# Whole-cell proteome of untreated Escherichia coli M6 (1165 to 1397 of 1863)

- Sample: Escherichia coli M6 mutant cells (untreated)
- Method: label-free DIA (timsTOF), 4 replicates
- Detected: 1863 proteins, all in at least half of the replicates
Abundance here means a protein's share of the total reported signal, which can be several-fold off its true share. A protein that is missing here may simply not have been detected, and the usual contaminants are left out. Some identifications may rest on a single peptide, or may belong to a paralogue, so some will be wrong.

1165. ruvC, Crossover junction endodeoxyribonuclease RuvC | 83 ppm
1166. rspR, HTH-type transcriptional repressor RspR | 83 ppm
1167. yidC, Membrane protein insertase YidC | 83 ppm
1168. araF, L-arabinose-binding periplasmic protein | 83 ppm
1169. ispD, 2-C-methyl-D-erythritol 4-phosphate cytidylyltransferase | 83 ppm
1170. secF, Protein translocase subunit SecF | 83 ppm
1171. yjjU, Uncharacterized protein YjjU | 83 ppm
1172. relA, GTP pyrophosphokinase | 82 ppm
1173. dctA, Aerobic C4-dicarboxylate transport protein | 82 ppm
1174. moaD, Molybdopterin synthase sulfur carrier subunit | 82 ppm
1175. speE, Polyamine aminopropyltransferase | 82 ppm
1176. pabB, Aminodeoxychorismate synthase component 1 | 82 ppm
1177. lsrF, 3-hydroxy-5-phosphonooxypentane-2,4-dione thiolase | 82 ppm
1178. gdhA, NADP-specific glutamate dehydrogenase | 82 ppm
1179. rbn, Ribonuclease BN | 82 ppm
1180. rpoN, RNA polymerase sigma-54 factor | 82 ppm
1181. oppC, Oligopeptide transport system permease protein OppC | 82 ppm
1182. eutM, Bacterial microcompartment shell protein EutM | 82 ppm
1183. yrdA, Protein YrdA | 81 ppm
1184. yaeQ, Uncharacterized protein YaeQ | 81 ppm
1185. fadI, 3-ketoacyl-CoA thiolase FadI | 81 ppm
1186. rnk, Regulator of nucleoside diphosphate kinase | 81 ppm
1187. yibL, Uncharacterized protein YibL | 81 ppm
1188. uup, ATP-binding protein Uup | 81 ppm
1189. rph, Truncated inactive ribonuclease PH | 81 ppm
1190. dnaG, DNA primase | 81 ppm
1191. slyX, Protein SlyX | 81 ppm
1192. tgt, Queuine tRNA-ribosyltransferase | 81 ppm
1193. tdcD, Propionate kinase | 80 ppm
1194. rseB, Sigma-E factor regulatory protein RseB | 80 ppm
1195. ydcS, Bifunctional polyhydroxybutyrate synthase / ABC transporter periplasmic binding protein | 80 ppm
1196. purT, Formate-dependent phosphoribosylglycinamide formyltransferase | 79 ppm
1197. queA, S-adenosylmethionine:tRNA ribosyltransferase-isomerase | 78 ppm
1198. ispF, 2-C-methyl-D-erythritol 2,4-cyclodiphosphate synthase | 78 ppm
1199. ftsP, Cell division protein FtsP | 78 ppm
1200. rcsD, Phosphotransferase RcsD | 78 ppm
1201. yiiM, Protein YiiM | 78 ppm
1202. yraR, Putative NAD(P)-binding protein YraR | 78 ppm
1203. hisA, 1-(5-phosphoribosyl)-5-[(5-phosphoribosylamino)methylideneamino] imidazole-4-carboxamide isomerase | 78 ppm
1204. ycaN, Uncharacterized HTH-type transcriptional regulator YcaN | 78 ppm
1205. ynhG, Probable L,D-transpeptidase YnhG | 77 ppm
1206. ygfX, Inner membrane protein YgfX | 77 ppm
1207. basR, Transcriptional regulatory protein BasR | 77 ppm
1208. yceF, 7-methyl-GTP pyrophosphatase | 77 ppm
1209. yfcD, Uncharacterized Nudix hydrolase YfcD | 77 ppm
1210. ybjS, Uncharacterized protein YbjS | 77 ppm
1211. dacB, D-alanyl-D-alanine carboxypeptidase DacB | 77 ppm
1212. yhbW, Luciferase-like monooxygenase | 77 ppm
1213. cnoX, Chaperedoxin | 77 ppm
1214. mdoB, Phosphoglycerol transferase I | 77 ppm
1215. otsA, Trehalose-6-phosphate synthase | 77 ppm
1216. znuA, High-affinity zinc uptake system protein ZnuA | 77 ppm
1217. argD, Acetylornithine/succinyldiaminopimelate aminotransferase | 76 ppm
1218. rpiR, HTH-type transcriptional regulator RpiR | 76 ppm
1219. pxpA, 5-oxoprolinase subunit A | 76 ppm
1220. gcvR, Glycine cleavage system transcriptional repressor | 76 ppm
1221. dxr, 1-deoxy-D-xylulose 5-phosphate reductoisomerase | 76 ppm
1222. ldcA, Murein tetrapeptide carboxypeptidase | 76 ppm
1223. dauA, C4-dicarboxylic acid transporter DauA | 75 ppm
1224. yidR, Uncharacterized protein YidR | 75 ppm
1225. nlpI, Lipoprotein NlpI | 75 ppm
1226. yfhG, Uncharacterized protein YfhG | 75 ppm
1227. mntR, Transcriptional regulator MntR | 75 ppm
1228. ymdB, O-acetyl-ADP-ribose deacetylase | 75 ppm
1229. pdhR, Pyruvate dehydrogenase complex repressor | 75 ppm
1230. zipA, Cell division protein ZipA | 75 ppm
1231. csdE, Sulfur acceptor protein CsdE | 75 ppm
1232. dkgB, Methylglyoxal reductase DkgB | 74 ppm
1233. mlc, DNA-binding transcriptional repressor Mlc | 74 ppm
1234. purF, Amidophosphoribosyltransferase | 74 ppm
1235. lptE, LPS-assembly lipoprotein LptE | 74 ppm
1236. yaiL, Uncharacterized protein YaiL | 74 ppm
1237. yiaF, Uncharacterized protein YiaF | 73 ppm
1238. yagE, Putative 2-dehydro-3-deoxy-D-gluconate aldolase YagE | 73 ppm
1239. ydiJ, D-2-hydroxyglutarate dehydrogenase | 73 ppm
1240. queE, 7-carboxy-7-deazaguanine synthase | 73 ppm
1241. nlpD, Murein hydrolase activator NlpD | 73 ppm
1242. aroA, 3-phosphoshikimate 1-carboxyvinyltransferase | 73 ppm
1243. intA, Prophage integrase IntA | 73 ppm
1244. acrB, Multidrug efflux pump subunit AcrB | 73 ppm
1245. sufB, Iron-sulfur cluster assembly protein SufB | 73 ppm
1246. crl, Sigma factor-binding protein Crl | 72 ppm
1247. deaD, ATP-dependent RNA helicase DeaD | 72 ppm
1248. dgcP, Diguanylate cyclase DgcP | 72 ppm, detected in 3 of 4
1249. ynfE, Putative dimethyl sulfoxide reductase chain YnfE | 72 ppm
1250. gss, Bifunctional glutathionylspermidine synthetase/amidase | 71 ppm
1251. cpoB, Cell division coordinator CpoB | 71 ppm
1252. dgkA, Diacylglycerol kinase | 71 ppm
1253. panZ, PanD regulatory factor | 71 ppm
1254. mioC, Protein MioC | 71 ppm
1255. lasT, Uncharacterized tRNA/rRNA methyltransferase LasT | 71 ppm
1256. thyA, Thymidylate synthase | 71 ppm
1257. zntB, Zinc transport protein ZntB | 71 ppm
1258. yjaG, Uncharacterized protein YjaG | 71 ppm
1259. erfK, Probable L,D-transpeptidase ErfK/SrfK | 71 ppm
1260. pdxA, 4-hydroxythreonine-4-phosphate dehydrogenase | 70 ppm
1261. glsA2, Glutaminase 2 | 70 ppm
1262. mscM, Miniconductance mechanosensitive channel MscM | 70 ppm
1263. radA, DNA repair protein RadA | 70 ppm
1264. truA, tRNA pseudouridine synthase A | 70 ppm
1265. glsA1, Glutaminase 1 | 70 ppm
1266. rlmA, 23S rRNA (guanine(745)-N(1))-methyltransferase | 70 ppm
1267. yigL, Pyridoxal phosphate phosphatase YigL | 70 ppm
1268. yafV, Omega-amidase YafV | 70 ppm
1269. gudD, Glucarate dehydratase | 70 ppm
1270. trmH, tRNA (guanosine(18)-2'-O)-methyltransferase | 69 ppm
1271. sixA, Phosphohistidine phosphatase SixA | 69 ppm
1272. yebE, Inner membrane protein YebE | 69 ppm
1273. mrdA, Peptidoglycan D,D-transpeptidase MrdA | 69 ppm
1274. hxpB, Hexitol phosphatase B | 69 ppm
1275. ypfJ, Uncharacterized protein YpfJ | 69 ppm
1276. ydhQ, Protein YdhQ | 68 ppm
1277. sufA, Iron-sulfur cluster assembly protein SufA | 68 ppm
1278. ftsL, Cell division protein FtsL | 68 ppm
1279. cydC, Glutathione/L-cysteine transport system ATP-binding/permease protein CydC | 68 ppm
1280. nudE, ADP compounds hydrolase NudE | 68 ppm
1281. yggN, Uncharacterized protein YggN | 68 ppm
1282. nikA, Nickel-binding periplasmic protein | 67 ppm
1283. edd, Phosphogluconate dehydratase | 67 ppm
1284. iscU, Iron-sulfur cluster assembly scaffold protein IscU | 67 ppm
1285. ychJ, UPF0225 protein YchJ | 67 ppm
1286. yigA, Uncharacterized protein YigA | 67 ppm
1287. rng, Ribonuclease G | 67 ppm
1288. mhpE, 4-hydroxy-2-oxovalerate aldolase | 67 ppm
1289. psiF, Phosphate starvation-inducible protein PsiF | 67 ppm
1290. ygeA, Broad specificity amino-acid racemase YgeA | 67 ppm
1291. serA, D-3-phosphoglycerate dehydrogenase | 66 ppm
1292. modA, Molybdate-binding protein ModA | 66 ppm
1293. qorB, Quinone oxidoreductase 2 | 66 ppm
1294. yedF, Putative sulfur carrier protein YedF | 66 ppm
1295. gloA, Lactoylglutathione lyase | 66 ppm
1296. degQ, Periplasmic pH-dependent serine endoprotease DegQ | 66 ppm
1297. ghrA, Glyoxylate/hydroxypyruvate reductase A | 65 ppm
1298. rimO, Ribosomal protein uS12 methylthiotransferase RimO | 65 ppm
1299. trkA, Trk system potassium uptake protein TrkA | 65 ppm
1300. ycfH, Uncharacterized metal-dependent hydrolase YcfH | 65 ppm
1301. sapA, Probable ABC transporter periplasmic-binding protein SapA | 65 ppm
1302. rlmN, Dual-specificity RNA methyltransferase RlmN | 65 ppm
1303. dnaB, Replicative DNA helicase DnaB | 65 ppm
1304. ynjB, Protein YnjB | 65 ppm
1305. ribF, Bifunctional riboflavin kinase/FMN adenylyltransferase | 65 ppm
1306. yeaO, Uncharacterized protein YeaO | 65 ppm
1307. yjdM, Protein YjdM | 65 ppm
1308. nlpE, Lipoprotein NlpE | 65 ppm
1309. yfeC, Uncharacterized protein YfeC | 64 ppm
1310. aas, Bifunctional protein Aas | 64 ppm
1311. rlmF, Ribosomal RNA large subunit methyltransferase F | 64 ppm
1312. ycjX, Ras-like GTPase YcjX | 64 ppm
1313. patA, Putrescine aminotransferase | 64 ppm
1314. yajI, Uncharacterized lipoprotein YajI | 64 ppm
1315. secE, Protein translocase subunit SecE | 64 ppm
1316. cdd, Cytidine deaminase | 64 ppm
1317. dhaL, PEP-dependent dihydroxyacetone kinase, ADP-binding subunit DhaL | 64 ppm
1318. zapA, Cell division protein ZapA | 64 ppm
1319. pcm, Protein-L-isoaspartate O-methyltransferase | 64 ppm
1320. phoB, Phosphate regulon transcriptional regulatory protein PhoB | 63 ppm
1321. mrcA, Penicillin-binding protein 1A | 63 ppm
1322. yafC, Uncharacterized HTH-type transcriptional regulator YafC | 63 ppm
1323. yeiG, S-formylglutathione hydrolase YeiG | 63 ppm
1324. yegU, Uncharacterized protein YegU | 63 ppm
1325. yoaC, Uncharacterized protein YoaC | 63 ppm
1326. mlaF, Intermembrane phospholipid transport system ATP-binding protein MlaF | 63 ppm
1327. yohF, Uncharacterized oxidoreductase YohF | 63 ppm
1328. proP, Proline/betaine transporter | 63 ppm
1329. epd, D-erythrose-4-phosphate dehydrogenase | 63 ppm
1330. glnG, DNA-binding transcriptional regulator NtrC | 63 ppm
1331. pstB, Phosphate import ATP-binding protein PstB | 63 ppm
1332. sufC, Probable ATP-dependent transporter SufC | 63 ppm
1333. speG, Spermidine N(1)-acetyltransferase | 62 ppm
1334. rsmD, Ribosomal RNA small subunit methyltransferase D | 62 ppm
1335. yihX, Alpha-D-glucose 1-phosphate phosphatase YihX | 62 ppm
1336. hflD, High frequency lysogenization protein HflD | 62 ppm
1337. ais, Lipopolysaccharide core heptose(II)-phosphate phosphatase | 62 ppm
1338. rlmD, 23S rRNA (uracil(1939)-C(5))-methyltransferase RlmD | 62 ppm
1339. ydjF, Uncharacterized HTH-type transcriptional regulator YdjF | 62 ppm
1340. mltB, Membrane-bound lytic murein transglycosylase B | 62 ppm
1341. ubiJ, Ubiquinone biosynthesis accessory factor UbiJ | 61 ppm
1342. hisB, Histidine biosynthesis bifunctional protein HisB | 61 ppm
1343. yhhA, Uncharacterized protein YhhA | 61 ppm
1344. ubiF, 3-demethoxyubiquinol 3-hydroxylase | 60 ppm
1345. cysN, Sulfate adenylyltransferase subunit 1 | 60 ppm
1346. menF, Isochorismate synthase MenF | 60 ppm
1347. uvrD, DNA helicase II | 60 ppm
1348. yefM, Antitoxin YefM | 60 ppm
1349. glnE, Bifunctional glutamine synthetase adenylyltransferase/adenylyl-removing enzyme | 60 ppm
1350. yhhW, Quercetin 2,3-dioxygenase | 60 ppm
1351. tusA, Sulfur carrier protein TusA | 60 ppm
1352. dnaX, DNA polymerase III subunit tau | 60 ppm
1353. ybcH, Uncharacterized protein YbcH | 60 ppm
1354. garL, 5-keto-4-deoxy-D-glucarate aldolase | 60 ppm
1355. dgt, Deoxyguanosinetriphosphate triphosphohydrolase | 59 ppm
1356. speD, S-adenosylmethionine decarboxylase proenzyme | 59 ppm
1357. tapT, tRNA-uridine aminocarboxypropyltransferase | 59 ppm
1358. asmA, Protein AsmA | 59 ppm
1359. envZ, Sensor histidine kinase EnvZ | 59 ppm
1360. yffB, Protein YffB | 59 ppm
1361. mltA, Membrane-bound lytic murein transglycosylase A | 59 ppm
1362. cysI, Sulfite reductase [NADPH] hemoprotein beta-component | 59 ppm
1363. mdtF, Multidrug resistance protein MdtF | 59 ppm
1364. glcG, Protein GlcG | 59 ppm
1365. yqeB, Uncharacterized protein YqeB | 59 ppm
1366. recD, RecBCD enzyme subunit RecD | 59 ppm
1367. djlA, Co-chaperone protein DjlA | 58 ppm
1368. bsmA, Lipoprotein BsmA | 58 ppm
1369. pqiB, Intermembrane transport protein PqiB | 58 ppm
1370. ybdG, Mechanosensing system component YbdG | 58 ppm
1371. amiA, N-acetylmuramoyl-L-alanine amidase AmiA | 58 ppm
1372. yejF, Uncharacterized ABC transporter ATP-binding protein YejF | 58 ppm
1373. rclA, Probable pyridine nucleotide-disulfide oxidoreductase RclA | 58 ppm
1374. ybhA, Pyridoxal phosphate phosphatase YbhA | 57 ppm
1375. wecB, UDP-N-acetylglucosamine 2-epimerase | 57 ppm
1376. clsA, Cardiolipin synthase A | 57 ppm
1377. pal, Peptidoglycan-associated lipoprotein | 57 ppm
1378. cho, Excinuclease cho | 57 ppm
1379. ybhK, Putative gluconeogenesis factor | 57 ppm
1380. pxpC, 5-oxoprolinase subunit C | 57 ppm
1381. yibF, Uncharacterized GST-like protein YibF | 57 ppm
1382. cspB/cspG/cspI, Cold shock-like protein CspB | 57 ppm
1383. rsd, Regulator of sigma D | 57 ppm
1384. yqgF, Putative pre-16S rRNA nuclease | 57 ppm
1385. yafJ, Putative glutamine amidotransferase YafJ | 57 ppm
1386. yqiA, Esterase YqiA | 57 ppm
1387. ampD, 1,6-anhydro-N-acetylmuramyl-L-alanine amidase AmpD | 56 ppm
1388. hyfI, Hydrogenase-4 component I | 56 ppm
1389. rpmJ, Large ribosomal subunit protein bL36A | 56 ppm
1390. aroH, Phospho-2-dehydro-3-deoxyheptonate aldolase, Trp-sensitive | 56 ppm
1391. hicB, Antitoxin HicB | 56 ppm
1392. xthA, Exodeoxyribonuclease III | 56 ppm
1393. glgX, Glycogen debranching enzyme | 56 ppm
1394. xylB, Xylulose kinase | 56 ppm
1395. borD, Prophage lipoprotein Bor homolog | 55 ppm
1396. artI, Putative ABC transporter arginine-binding protein 2 | 55 ppm
1397. tcdA, tRNA threonylcarbamoyladenosine dehydratase | 55 ppm